**URB1 – Nucleolar pre-ribosomal-associated protein 1 in Saccharomyces cerevisiae**

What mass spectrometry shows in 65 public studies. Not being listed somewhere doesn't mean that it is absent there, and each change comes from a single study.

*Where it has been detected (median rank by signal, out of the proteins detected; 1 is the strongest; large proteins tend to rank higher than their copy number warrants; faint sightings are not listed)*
- cultured cells | rank 1100 of 3500 (55 studies, middle half 730 to 1500)

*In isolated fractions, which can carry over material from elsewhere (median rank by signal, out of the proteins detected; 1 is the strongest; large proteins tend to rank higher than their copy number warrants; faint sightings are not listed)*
- cultured cells, chromatin | rank 130 of 4300 (2 studies, 90 to 180)
- cultured cells, crude membranes | rank 200 of 3500 (1 study)
- cultured cells, carbonate-washed membranes | rank 180 of 2900 (1 study)
- cultured cells, nucleus | rank 240 of 3400 (1 study)
- cultured cells, pellet fraction (high molecular weight complexes) | rank 140 of 830 (1 study)
- cultured cells, ribosomes | rank 230 of 1900 (1 study)
- cultured cells, ER membranes, Rtn1 immunoisolation | rank 250 of 1600 (1 study)
- cultured cells, size-exclusion fraction 6 (high molecular weight) | rank 160 of 580 (1 study)
- cultured cells, size-exclusion fraction 5 (high molecular weight) | rank 170 of 610 (1 study)
- cultured cells, 24,000 g pellet | rank 460 of 3400 (1 study)
- cultured cells, 78,000 g pellet | rank 450 of 2800 (1 study)
- cultured cells, insoluble fraction | rank 590 of 3000 (2 studies, 420 to 760)
- cultured cells, 12,000 g pellet | rank 680 of 3600 (1 study)
- cultured cells, ER membranes, Elo3 immunoisolation | rank 560 of 2100 (1 study)
- cultured cells, mitochondria | rank 750 of 3000 (1 study)
- cultured cells, 6,000 g pellet | rank 1200 of 4000 (1 study)

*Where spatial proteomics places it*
- nucleus | yeast cells

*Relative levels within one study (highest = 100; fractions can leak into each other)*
- fractions of cultured cells: ER membranes, Rtn1 immunoisolation 100, carbonate-washed membranes 64, crude membranes 56, whole 30
- fractions of cultured cells: 24,000 g pellet 100, 78,000 g pellet 83, 12,000 g pellet 68, 6,000 g pellet 46, down to cytosol 12

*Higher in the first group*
- 2 h recovery vs YPE growth, wild type — Saccharomyces cerevisiae cells — 2.1-fold (n=3)

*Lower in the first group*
- tunicamycin (4 h) vs untreated — wild-type Saccharomyces cerevisiae cells grown in SCD medium — 1.7-fold (n=4)
- tunicamycin (4 h) vs untreated, in rpn4 deletion cells — wild-type Saccharomyces cerevisiae cells grown in SCD medium — 1.8-fold (n=4)
- nitrogen limitation (C/N 30) vs carbon limitation — Saccharomyces cerevisiae chemostat cultures at dilution rate 0.2 per hour — 1.3-fold (n=2)
- nitrogen limitation (C/N 50) vs carbon limitation — Saccharomyces cerevisiae chemostat cultures at dilution rate 0.2 per hour — 1.5-fold (n=2)
- Zeocin vs untreated, in wild-type cells — chromatin fraction of alpha-factor G1-arrested Saccharomyces cerevisiae cells — 2-fold (n=3)
- 37 °C for 60 min vs 25 °C, Hsf1-depleted Msn2/4-deleted cells — Saccharomyces cerevisiae cells — 2-fold (n=3)
- 42 °C for 60 min vs 25 °C, Hsf1-depleted Msn2/4-deleted cells — Saccharomyces cerevisiae cells — 15-fold (n=3)
- desiccated and rehydrated soluble fraction vs total lysate — clarified lysate of Saccharomyces cerevisiae BY4742 cells from log-phase culture — 2-fold (n=3)
- 8 mM DTT (2 h) vs untreated — whole-cell homogenate of Saccharomyces cerevisiae (strain SSY122) cells grown in SCD medium — 1.5-fold (n=3)
- ethanol vs glucose as carbon source, wild type — Saccharomyces cerevisiae cells — 2-fold (n=4)

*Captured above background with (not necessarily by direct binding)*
- eIF2A-TAP pull-down vs total lysate input — Saccharomyces cerevisiae eIF2A-TAP strain with catalytic-dead Xrn1 (D206A), grown in YPGlu medium — 8.8-fold (n=6)
- Prp43-TAP pull-down vs untagged control pull-down — TAP pull-downs from Saccharomyces cerevisiae BY4741 cells grown in YPD — quantified only in Prp43-TAP (n=4)

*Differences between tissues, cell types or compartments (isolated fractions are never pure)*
- pellet vs supernatant fraction, unstressed — high-speed sedimentation fractions of cross-linked lysate of Saccharomyces cerevisiae cells expressing Myc-tagged Tpk3 — 190-fold higher (n=3)
- Elo3-isolated ER membranes vs whole cell lysate — Saccharomyces cerevisiae cells expressing Elo3 bait grown in SCD complete medium — 2-fold higher (n=3)
- Rtn1-isolated ER membranes vs whole cell lysate — Saccharomyces cerevisiae cells expressing Rtn1 bait grown in SCD complete medium — 2-fold higher (n=3)